wdhd1 – WD repeat and HMG-box DNA-binding protein 1, Danio rerio

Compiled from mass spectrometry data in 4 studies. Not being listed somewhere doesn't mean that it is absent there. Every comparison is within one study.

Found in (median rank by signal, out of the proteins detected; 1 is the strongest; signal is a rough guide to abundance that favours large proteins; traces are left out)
embryo | no. 2100 of 5700 (2 studies, 650 to 3500)
PAC2 cells | no. 3100 of 6400 (1 study)
larval trunk | no. 4600 of 6800 (1 study)

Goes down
zebrafish PAC2 embryonic cell line cultured cells | day 14 (stationary phase) vs day 8 (exponential phase) | 2.3x (n=4)
zebrafish PAC2 embryonic cell line cultured cells | day 28 (late stationary phase) vs day 4 (early exponential phase) | 7.8x (n=3)
zebrafish PAC2 embryonic cell line cultured cells | day 18 (early stationary phase) vs day 7 (mid-exponential phase) | 6.8x (n=3)